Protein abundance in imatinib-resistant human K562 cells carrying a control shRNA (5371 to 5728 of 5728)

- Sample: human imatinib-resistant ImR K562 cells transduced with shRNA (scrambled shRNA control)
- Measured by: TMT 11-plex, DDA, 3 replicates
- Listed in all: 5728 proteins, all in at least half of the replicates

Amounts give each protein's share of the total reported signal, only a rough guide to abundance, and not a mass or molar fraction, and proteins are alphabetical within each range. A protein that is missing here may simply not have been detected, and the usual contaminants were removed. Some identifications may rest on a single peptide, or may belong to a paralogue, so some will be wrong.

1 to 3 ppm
ATP-binding cassette sub-family C member 5 (ABCC5) [O15440]; Actin, cytoplasmic 2 (ACTG1) [P63261]; Probable inactive tRNA-specific adenosine deaminase-like protein 3 (ADAT3) [Q96EY9]; 1-acyl-sn-glycerol-3-phosphate acyltransferase beta (AGPAT2) [O15120]; Agrin (AGRN) [O00468]; Jouberin (AHI1) [Q8N157]; Aldo-keto reductase family 1 member B1 (AKR1B1) [P15121]; Aldo-keto reductase family 1 member C1 (AKR1C1) [Q04828]; Anaphase-promoting complex subunit 16 (ANAPC16) [Q96DE5]; Angiopoietin-related protein 3 (ANGPTL3) [Q9Y5C1]; Ankyrin repeat domain-containing protein 54 (ANKRD54) [Q6NXT1]; Apoptosis-resistant E3 ubiquitin protein ligase 1 (AREL1) [O15033]; Rho guanine nucleotide exchange factor 11 (ARHGEF11) [O15085]; Arrestin domain-containing protein 4 (ARRDC4) [Q8NCT1]; Sodium/potassium-transporting ATPase subunit beta-1 (ATP1B1) [P05026]; Bromodomain-containing protein 1 (BRD1) [O95696]; Bromodomain and WD repeat-containing protein 3 (BRWD3) [Q6RI45]; Uncharacterized protein C14orf119 (C14orf119) [Q9NWQ9]; Synaptic plasticity regulator PANTS (C22orf39) [Q6P5X5]; UPF0561 protein C2orf68 (C2orf68) [Q2NKX9].
Caspase recruitment domain-containing protein 19 (CARD19) [Q96LW7]; Protein Daple (CCDC88C) [Q9P219]; Cdc42 effector protein 1 (CDC42EP1) [Q00587]; Carbohydrate sulfotransferase 11 (CHST11) [Q9NPF2]; Protein Churchill (CHURC1) [Q8WUH1]; CCR4-NOT transcription complex subunit 6 (CNOT6) [Q9ULM6]; Cytochrome c oxidase assembly protein COX11, mitochondrial (COX11) [Q9Y6N1]; Casein kinase I isoform gamma-3 (CSNK1G3) [Q9Y6M4]; Dehydrogenase/reductase SDR family member 13 (DHRS13) [Q6UX07]; Dynamin-3 (DNM3) [Q9UQ16]; Diphthine methyltransferase (DPH7) [Q9BTV6]; Exostosin-2 (EXT2) [Q93063]; Exostosin-like 2 (EXTL2) [Q9UBQ6]; Fucose mutarotase (FUOM) [A2VDF0]; Galactose-1-phosphate uridylyltransferase (GALT) [P07902]; Glycerophosphodiester phosphodiesterase 1 (GDE1) [Q9NZC3]; Vasculin-like protein 1 (GPBP1L1) [Q9HC44]; G-protein-signaling modulator 1 (GPSM1) [Q86YR5]; Intraflagellar transport protein 52 homolog (IFT52) [Q9Y366]; Intersectin-1 (ITSN1) [Q15811].
LIM domain kinase 1 (LIMK1) [P53667]; LIM domain kinase 2 (LIMK2) [P53671]; Transcription factor MafG (MAFG) [O15525]; Mitogen-activated protein kinase kinase kinase kinase 2 (MAP4K2) [Q12851]; Mediator of RNA polymerase II transcription subunit 18 (MED18) [Q9BUE0]; Ribosome assembly protein METTL17, mitochondrial (METTL17) [Q9H7H0]; Major facilitator superfamily domain-containing protein 8 (MFSD8) [Q8NHS3]; Methylmalonic aciduria type A protein, mitochondrial (MMAA) [Q8IVH4]; MORF4 family-associated protein 1 (MRFAP1) [Q9Y605]; Maestro heat-like repeat-containing protein family member 1 (MROH1) [Q8NDA8]; S-methyl-5'-thioadenosine phosphorylase (MTAP) [Q13126]; NEDD4 family-interacting protein 1 (NDFIP1) [Q9BT67]; Bifunctional heparan sulfate N-deacetylase/N-sulfotransferase 1 (NDST1) [P52848]; NF-kappa-B inhibitor-interacting Ras-like protein 1 (NKIRAS1) [Q9NYS0]; Histone-lysine N-methyltransferase, H3 lysine-36 specific (NSD1) [Q96L73]; Progestin and adipoQ receptor family member 3 (PAQR3) [Q6TCH7]; Serine/threonine-protein kinase PDIK1L (PDIK1L) [Q8N165]; [Pyruvate dehydrogenase [acetyl-transferring]]-phosphatase 2, mitochondrial (PDP2) [Q9P2J9]; Prefoldin subunit 4 (PFDN4) [Q9NQP4]; Nuclear envelope pore membrane protein POM 121 (POM121) [Q96HA1].
Probable inactive peptidyl-prolyl cis-trans isomerase-like 6 (PPIL6) [Q8IXY8]; Proline and serine-rich protein 3 (PROSER3) [Q2NL68]; Proline-rich protein 14 (PRR14) [Q9BWN1]; Putative uncharacterized SMG1-like protein (Q6P435); Ras-related protein Rab-20 (RAB20) [Q9NX57]; Ras-related protein Rab-33B (RAB33B) [Q9H082]; DNA repair and recombination protein RAD54B (RAD54B) [Q9Y620]; Rhophilin-2 (RHPN2) [Q8IUC4]; E3 ubiquitin-protein ligase RNF181 (RNF181) [Q9P0P0]; RWD domain-containing protein 2B (RWDD2B) [P57060]; Protein S100-A8 (S100A8) [P05109]; Semaphorin-7A (SEMA7A) [O75326]; Sulfate transporter (SLC26A2) [P50443]; Solute carrier family 35 member C2 (SLC35C2) [Q9NQQ7]; Sugar transporter SWEET1 (SLC50A1) [Q9BRV3]; Smoothelin (SMTN) [P53814]; Sorting nexin-18 (SNX18) [Q96RF0]; Spindlin-3 (SPIN3) [Q5JUX0]; Serine/threonine-protein kinase 10 (STK10) [O94804]; STE20/SPS1-related proline-alanine-rich protein kinase (STK39) [Q9UEW8].
52 kDa repressor of the inhibitor of the protein kinase (THAP12) [O43422]; Acyl-coenzyme A thioesterase THEM4 (THEM4) [Q5T1C6]; U6 snRNA (guanine-N(2))-methyltransferase THUMPD2 (THUMPD2) [Q9BTF0]; TLC domain-containing protein 1 (TLCD1) [Q96CP7]; Transmembrane protein 128 (TMEM128) [Q5BJH2]; Protein kish-A (TMEM167A) [Q8TBQ9]; Tetraspanin-3 (TSPAN3) [O60637]; Tetratricopeptide repeat protein 13 (TTC13) [Q8NBP0]; Ubiquitin-protein ligase E3B (UBE3B) [Q7Z3V4]; Actin-binding protein WASF1 (WASF1) [Q92558]; WD repeat-containing protein 25 (WDR25) [Q64LD2]; YY1-associated factor 2 (YAF2) [Q8IY57]; Zinc finger BED domain-containing protein 6 (ZBED6) [P86452]; Zinc finger and BTB domain-containing protein 38 (ZBTB38) [Q8NAP3]; Protein zer-1 homolog (ZER1) [Q7Z7L7]; Zinc finger protein 131 (ZNF131) [P52739]; Zinc finger protein 445 (ZNF445) [P59923]; Zinc finger protein 518A (ZNF518A) [Q6AHZ1]; Zinc finger protein 770 (ZNF770) [Q6IQ21]; Zinc finger protein 92 (ZNF92) [Q03936].

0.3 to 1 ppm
Phospholipid-transporting ATPase ABCA3 (ABCA3) [Q99758]; Bile salt export pump (ABCB11) [O95342]; Angiotensin-converting enzyme (ACE) [P12821]; Activin receptor type-1B (ACVR1B) [P36896]; Activin receptor type-2B (ACVR2B) [Q13705]; A disintegrin and metalloproteinase with thrombospondin motifs 3 (ADAMTS3) [O15072]; Adenylate cyclase type 6 (ADCY6) [O43306]; Adiponectin receptor protein 1 (ADIPOR1) [Q96A54]; Activity-dependent neuroprotector homeobox protein 2 (ADNP2) [Q6IQ32]; Dol-P-Glc:Glc(2)Man(9)GlcNAc(2)-PP-Dol alpha-1,2-glucosyltransferase (ALG10) [Q5BKT4]; UDP-N-acetylglucosamine transferase subunit ALG14 (ALG14) [Q96F25]; Dolichyl pyrophosphate Man9GlcNAc2 alpha-1,3-glucosyltransferase (ALG6) [Q9Y672]; Alsin (ALS2) [Q96Q42]; Anaphase-promoting complex subunit 13 (ANAPC13) [Q9BS18]; Protein angel homolog 1 (ANGEL1) [Q9UNK9].
Ankyrin repeat domain-containing protein 11 (ANKRD11) [Q6UB99]; Ankyrin repeat domain-containing protein 26 (ANKRD26) [Q9UPS8]; Adenine nucleotide translocase lysine N-methyltransferase (ANTKMT) [Q9BQD7]; AP-4 complex subunit mu-1 (AP4M1) [O00189]; Cotranscriptional regulator ARB2A (ARB2A) [Q8WUF8]; Rho GTPase-activating protein 24 (ARHGAP24) [Q8N264]; Arf-GAP with SH3 domain, ANK repeat and PH domain-containing protein 3 (ASAP3) [Q8TDY4]; Asparagine synthetase domain-containing protein 1 (ASNSD1) [Q9NWL6]; Beclin 1-associated autophagy-related key regulator (ATG14) [Q6ZNE5]; Polyamine-transporting ATPase 13A2 (ATP13A2) [Q9NQ11]; Cell death regulator Aven (AVEN) [Q9NQS1]; Beta-1,4-galactosyltransferase 4 (B4GALT4) [O60513]; BPTF-associated chromatin complex component 1 (BACC1) [Q8IXM2]; Class E basic helix-loop-helix protein 40 (BHLHE40) [O14503]; BTB/POZ domain-containing protein 2 (BTBD2) [Q9BX70].
BTB/POZ domain-containing protein 9 (BTBD9) [Q96Q07]; Protein C19orf12 (C19orf12) [Q9NSK7]; UPF0488 protein C8orf33 (C8orf33) [Q9H7E9]; Protein CBFA2T2 (CBFA2T2) [O43439]; Coiled-coil domain-containing protein 102A (CCDC102A) [Q96A19]; Coiled-coil domain-containing protein 28A (CCDC28A) [Q8IWP9]; Cell cycle progression protein 1 (CCPG1) [Q9ULG6]; Cell surface hyaluronidase CEMIP2 (CEMIP2) [Q9UHN6]; Centromere protein N (CENPN) [Q96H22]; Centrosomal protein of 78 kDa (CEP78) [Q5JTW2]; Centrosomal protein of 85 kDa-like (CEP85L) [Q5SZL2]; E3 ubiquitin-protein ligase CHFR (CHFR) [Q96EP1]; Protein CLN8 (CLN8) [Q9UBY8]; Inactive cytidine monophosphate-N-acetylneuraminic acid hydroxylase (CMAHP) [Q9Y471]; Collagen alpha-1(VI) chain (COL6A1) [P12109].
Very large A-kinase anchor protein (CRYBG3) [Q68DQ2]; Cysteine-rich and transmembrane domain-containing protein 1 (CYSTM1) [Q9H1C7]; DNA fragmentation factor subunit beta (DFFB) [O76075]; Integral membrane protein DGCR2/IDD (DGCR2) [P98153]; Disks large homolog 5 (DLG5) [Q8TDM6]; Dynein axonemal heavy chain 3 (DNAH3) [Q8TD57]; DnaJ homolog subfamily B member 5 (DNAJB5) [O75953]; DnaJ homolog subfamily C member 25 (DNAJC25) [Q9H1X3]; Diphthine--ammonia ligase (DPH6) [Q7L8W6]; Dolichol-phosphate mannosyltransferase subunit 3 (DPM3) [Q9P2X0]; Cytoplasmic dynein 2 heavy chain 1 (DYNC2H1) [Q8NCM8]; Ephrin-B2 (EFNB2) [P52799]; Endonuclease V (ENDOV) [Q8N8Q3]; Epsin-2 (EPN2) [O95208]; Endogenous retrovirus group K member 10 Pol protein (ERVK-10) [P10266].
Serine protease FAM111A (FAM111A) [Q96PZ2]; Protein FAM13B (FAM13B) [Q9NYF5]; Protein FAM200C (FAM200C) [Q8IZ13]; Protein FAM3A (FAM3A) [P98173]; Fanconi anemia group A protein (FANCA) [O15360]; F-box only protein 33 (FBXO33) [Q7Z6M2]; Fermitin family homolog 1 (FERMT1) [Q9BQL6]; Peptidyl-prolyl cis-trans isomerase FKBP10 (FKBP10) [Q96AY3]; Peptidyl-prolyl cis-trans isomerase FKBP14 (FKBP14) [Q9NWM8]; Lysosomal alpha-glucosidase (GAA) [P10253]; Polypeptide N-acetylgalactosaminyltransferase-like 6 (GALNTL6) [Q49A17]; GATA zinc finger domain-containing protein 1 (GATAD1) [Q8WUU5]; FAD-linked sulfhydryl oxidase ALR (GFER) [P55789]; Glycerol kinase 5 (GK5) [Q6ZS86]; Protein Aster-A (GRAMD1A) [Q96CP6].
HEPACAM family member 2 (HEPACAM2) [A8MVW5]; BLOC-3 complex member HPS4 (HPS4) [Q9NQG7]; Protein IMPACT (IMPACT) [Q9P2X3]; Chromatin-remodeling ATPase INO80 (INO80) [Q9ULG1]; Histone acetyltransferase KAT6B (KAT6B) [Q8WYB5]; Katanin p60 ATPase-containing subunit A-like 1 (KATNAL1) [Q9BW62]; BTB/POZ domain-containing adapter for CUL3-mediated RhoA degradation protein 3 (KCTD10) [Q9H3F6]; Uncharacterized protein KIAA1671 (KIAA1671) [Q9BY89]; Kinesin-like protein KIF9 (KIF9) [Q9HAQ2]; Kelch-like protein 12 (KLHL12) [Q53G59]; Lipoyl amidotransferase LIPT1, mitochondrial (LIPT1) [Q9Y234]; Lysosomal cobalamin transport escort protein LMBD1 (LMBRD1) [Q9NUN5]; LYR motif-containing protein 2 (LYRM2) [Q9NU23]; Transcription factor MafF (MAFF) [Q9ULX9]; Melanoma-associated antigen B16 (MAGEB16) [A2A368].
Epididymis-specific alpha-mannosidase (MAN2B2) [Q9Y2E5]; Mitogen-activated protein kinase 6 (MAPK6) [Q16659]; Microtubule-associated serine/threonine-protein kinase 4 (MAST4) [O15021]; Multiple coagulation factor deficiency protein 2 (MCFD2) [Q8NI22]; DNA helicase MCM8 (MCM8) [Q9UJA3]; MyoD family inhibitor domain-containing protein (MDFIC) [Q9P1T7]; Mediator of RNA polymerase II transcription subunit 21 (MED21) [Q13503]; E3 ubiquitin-protein ligase MGRN1 (MGRN1) [O60291]; Cyanocobalamin reductase / alkylcobalamin dealkylase (MMACHC) [Q9Y4U1]; Molybdenum cofactor biosynthesis protein 1 (MOCS1) [Q9NZB8]; Multiple PDZ domain protein (MPDZ) [O75970]; Small ribosomal subunit protein bS18m (MRPS18C) [Q9Y3D5]; Mitochondrial translation release factor in rescue (MTRFR) [Q9H3J6]; Unconventional myosin-IXa (MYO9A) [B2RTY4]; Myelin regulatory factor (MYRF) [Q9Y2G1].
Next to BRCA1 gene 1 protein (NBR1) [Q14596]; Arginine-hydroxylase NDUFAF5, mitochondrial (NDUFAF5) [Q5TEU4]; Ubiquitin-like protein NEDD8 (NEDD8) [Q15843]; Nuclear factor of activated T-cells 5 (NFAT5) [O94916]; Putative nucleoside diphosphate kinase (NME2P1) [O60361]; Nicotinamide/nicotinic acid mononucleotide adenylyltransferase 3 (NMNAT3) [Q96T66]; 2-oxoglutarate dehydrogenase-like, mitochondrial (OGDHL) [Q9ULD0]; Oxysterol-binding protein-related protein 1 (OSBPL1A) [Q9BXW6]; P2X purinoceptor 4 (P2RX4) [Q99571]; Endoplasmic reticulum protein SC65 (P3H4) [Q92791]; Palmdelphin (PALMD) [Q9NP74]; Protein mono-ADP-ribosyltransferase PARP4 (PARP4) [Q9UKK3]; Protein piccolo (PCLO) [Q9Y6V0]; Period circadian protein homolog 1 (PER1) [O15534]; Phosphoglycerate kinase 2 (PGK2) [P07205].
E3 SUMO-protein ligase PIAS2 (PIAS2) [O75928]; Phosphatidylinositol N-acetylglucosaminyltransferase subunit Q (PIGQ) [Q9BRB3]; Serine/threonine-protein kinase pim-1 (PIM1) [P11309]; Pleckstrin homology domain-containing family J member 1 (PLEKHJ1) [Q9NW61]; DNA polymerase kappa (POLK) [Q9UBT6]; Protein O-mannose kinase (POMK) [Q9H5K3]; Serine/threonine-protein phosphatase 2A regulatory subunit B'' subunit beta (PPP2R3B) [Q9Y5P8]; Serine/threonine-protein phosphatase 2A regulatory subunit B'' subunit gamma (PPP2R3C) [Q969Q6]; Protein kinase C gamma type (PRKCG) [P05129]; Proline-rich protein 12 (PRR12) [Q9ULL5]; Tyrosine-protein phosphatase non-receptor type 18 (PTPN18) [Q99952]; Ras-related protein Rab-38 (RAB38) [P57729]; Ras-related C3 botulinum toxin substrate 3 (RAC3) [P60763]; Retinoic acid receptor alpha (RARA) [P10276]; E3 ubiquitin-protein ligase RBX1 (RBX1) [P62877].
DNA-binding protein RFX5 (RFX5) [P48382]; RAB6A-GEF complex partner protein 2 (RGP1) [Q92546]; Regulator of G-protein signaling 20 (RGS20) [O76081]; Ras and Rab interactor 1 (RIN1) [Q13671]; E3 ubiquitin-protein ligase RNF10 (RNF10) [Q8N5U6]; X-linked retinitis pigmentosa GTPase regulator (RPGR) [Q92834]; Rotatin (RTTN) [Q86VV8]; AP-4 complex accessory subunit RUSC1 (RUSC1) [Q9BVN2]; Retinoic acid receptor RXR-alpha (RXRA) [P19793]; Syndecan-2 (SDC2) [P34741]; SEC14-like protein 1 (SEC14L1) [Q92503]; Protein sel-1 homolog 3 (SEL1L3) [Q68CR1]; Histone-lysine N-methyltransferase SETD5 (SETD5) [Q9C0A6]; Histone-lysine N-methyltransferase SETD7 (SETD7) [Q8WTS6]; SH2 domain-containing adapter protein B (SHB) [Q15464].
Sucrase-isomaltase, intestinal (SI) [P14410]; Superkiller complex protein 3 (SKIC3) [Q6PGP7]; Mitoferrin-1 (SLC25A37) [Q9NYZ2]; Mitochondrial coenzyme A transporter SLC25A42 (SLC25A42) [Q86VD7]; Proton-coupled amino acid transporter 1 (SLC36A1) [Q7Z2H8]; Sodium-dependent neutral amino acid transporter B(0)AT1 (SLC6A19) [Q695T7]; SMC5-SMC6 complex localization factor protein 1 (SLF1) [Q9BQI6]; snRNA-activating protein complex subunit 3 (SNAPC3) [Q92966]; Sorting nexin-19 (SNX19) [Q92543]; Sperm-associated antigen 1 (SPAG1) [Q07617]; Spermatogenesis-associated protein 2 (SPATA2) [Q9UM82]; Spindlin-4 (SPIN4) [Q56A73]; Signal recognition particle 19 kDa protein (SRP19) [P09132]; Stanniocalcin-1 (STC1) [P52823]; Suppressor of fused homolog (SUFU) [Q9UMX1].
Transgelin-3 (TAGLN3) [Q9UI15]; Protein TANC1 (TANC1) [Q9C0D5]; Transcription elongation factor A protein-like 9 (TCEAL9) [Q9UHQ7]; Testis development-related protein (TDRP) [Q86YL5]; Metalloproteinase inhibitor 3 (TIMP3) [P35625]; T-cell leukemia homeobox protein 1 (TLX1) [P31314]; Transmembrane and coiled-coil domain protein 3 (TMCC3) [Q9ULS5]; Transmembrane protein 120A (TMEM120A) [Q9BXJ8]; Transmembrane protein 161B (TMEM161B) [Q8NDZ6]; Proton-transporting V-type ATPase complex assembly regulator TMEM9 (TMEM9) [Q9P0T7]; E3 ubiquitin-protein ligase TRAF7 (TRAF7) [Q6Q0C0]; E3 ubiquitin-protein ligase TTC3 (TTC3) [P53804]; Protein tweety homolog 2 (TTYH2) [Q9BSA4]; Thioredoxin domain-containing protein 16 (TXNDC16) [Q9P2K2]; tRNA wybutosine-synthesizing protein 5 (TYW5) [A2RUC4].
RING finger protein 37 (UBOX5) [O94941]; U3 small nucleolar RNA-associated protein 14 homolog C (UTP14C) [Q5TAP6]; Protein N-lysine methyltransferase METTL21D (VCPKMT) [Q9H867]; Vascular endothelial zinc finger 1 (VEZF1) [Q14119]; Protein YIPF6 (YIPF6) [Q96EC8]; Zinc finger and BTB domain-containing protein 17 (ZBTB17) [Q13105]; Zinc finger and BTB domain-containing protein 9 (ZBTB9) [Q96C00]; Endoribonuclease ZC3H12A (ZC3H12A) [Q5D1E8]; Zinc finger Y-chromosomal protein (ZFY) [P08048]; Zinc finger protein 35 (ZNF35) [P13682]; Zinc finger protein 616 (ZNF616) [Q08AN1]; Zinc finger protein 689 (ZNF689) [Q96CS4]; Zinc finger protein 777 (ZNF777) [Q9ULD5]; Zinc finger HIT domain-containing protein 3 (ZNHIT3) [Q15649].

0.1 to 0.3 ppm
Protein ABHD13 (ABHD13) [Q7L211]; Peroxisomal acyl-coenzyme A oxidase 2 (ACOX2) [Q99424]; Akirin-2 (AKIRIN2) [Q53H80]; Ankyrin repeat and SAM domain-containing protein 6 (ANKS6) [Q68DC2]; Polycomb group protein ASXL1 (ASXL1) [Q8IXJ9]; Cytoplasmic tyrosine-protein kinase BMX (BMX) [P51813]; Testis-specific chromodomain protein Y 1 (CDY1) [Q9Y6F8]; Centrosomal protein of 128 kDa (CEP128) [Q6ZU80]; Chromodomain-helicase-DNA-binding protein 9 (CHD9) [Q3L8U1]; C-type lectin domain family 11 member A (CLEC11A) [Q9Y240]; CKLF-like MARVEL transmembrane domain-containing protein 6 (CMTM6) [Q9NX76]; Ketimine reductase mu-crystallin (CRYM) [Q14894]; Phospholipase DDHD1 (DDHD1) [Q8NEL9]; DENN domain-containing protein 1B (DENND1B) [Q6P3S1]; DEP domain-containing protein 1A (DEPDC1) [Q5TB30]; Dystonin (DST) [Q03001]; Zinc phosphodiesterase ELAC protein 1 (ELAC1) [Q9H777].
Epidermal growth factor receptor kinase substrate 8-like protein 2 (EPS8L2) [Q9H6S3]; Exostosin-like 3 (EXTL3) [O43909]; Fanconi anemia core complex-associated protein 100 (FAAP100) [Q0VG06]; Glucose-fructose oxidoreductase domain-containing protein 1 (GFOD1) [Q9NXC2]; Phosphatidylinositol-glycan-specific phospholipase D (GPLD1) [P80108]; Histone acetyltransferase KAT6A (KAT6A) [Q92794]; 3-ketodihydrosphingosine reductase (KDSR) [Q06136]; Kelch-like protein 15 (KLHL15) [Q96M94]; LanC-like protein 3 (LANCL3) [Q6ZV70]; Lebercilin (LCA5) [Q86VQ0]; Leucine-rich repeat serine/threonine-protein kinase 2 (LRRK2) [Q5S007]; Membrane-associated guanylate kinase, WW and PDZ domain-containing protein 3 (MAGI3) [Q5TCQ9]; Matrix-remodeling-associated protein 7 (MXRA7) [P84157]; Unconventional myosin-If (MYO1F) [O00160]; Nuclear apoptosis-inducing factor 1 (NAIF1) [Q69YI7]; Nucleosome assembly protein 1-like 5 (NAP1L5) [Q96NT1]; Nuclear receptor coactivator 2 (NCOA2) [Q15596].
Uridine diphosphate glucose pyrophosphatase NUDT22 (NUDT22) [Q9BRQ3]; Olfactory receptor 2L13 (OR2L13) [Q8N349]; Patatin-like phospholipase domain-containing protein 4 (PNPLA4) [P41247]; Serine/threonine-protein phosphatase 2A 56 kDa regulatory subunit beta isoform (PPP2R5B) [Q15173]; Protein PPP4R3C (PPP4R3C) [Q6ZMV5]; Pre-mRNA-processing factor 40 homolog B (PRPF40B) [Q6NWY9]; Guanine nucleotide exchange factor subunit RIC1 (RIC1) [Q4ADV7]; E3 ubiquitin-protein ligase RNFT1 (RNFT1) [Q5M7Z0]; Mitochondrial ornithine transporter 1 (SLC25A15) [Q9Y619]; Solute carrier family 2, facilitated glucose transporter member 4 (SLC2A4) [P14672]; Protein sprouty homolog 2 (SPRY2) [O43597]; Serine/threonine-protein kinase 35 (STK35) [Q8TDR2]; TBC domain-containing protein kinase-like protein (TBCK) [Q8TEA7]; Transcription factor 12 (TCF12) [Q99081]; TRAF-interacting protein with FHA domain-containing protein A (TIFA) [Q96CG3]; Delta(14)-sterol reductase TM7SF2 (TM7SF2) [O76062]; E3 ubiquitin-protein ligase TM129 (TMEM129) [A0AVI4].
Transmembrane protein 242 (TMEM242) [Q9NWH2]; Tumor necrosis factor receptor superfamily member 10A (TNFRSF10A) [O00220]; Tubby-related protein 3 (TULP3) [O75386]; Ubiquitin-conjugating enzyme E2 Q2 (UBE2Q2) [Q8WVN8]; UBX domain-containing protein 2A (UBXN2A) [P68543]; Ubiquitin carboxyl-terminal hydrolase 2 (USP2) [O75604]; Winged helix repair factor 1 (WHR1) [P49842]; Zinc finger MYM-type protein 6 (ZMYM6) [O95789]; Zinc finger protein 136 (ZNF136) [P52737]; Zinc finger protein 430 (ZNF430) [Q9H8G1]; Zinc finger SWIM domain-containing protein 7 (ZSWIM7) [Q19AV6].

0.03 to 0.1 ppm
Coiled-coil domain-containing protein 28B (CCDC28B) [Q9BUN5]; Platelet glycoprotein VI (GP6) [Q9HCN6].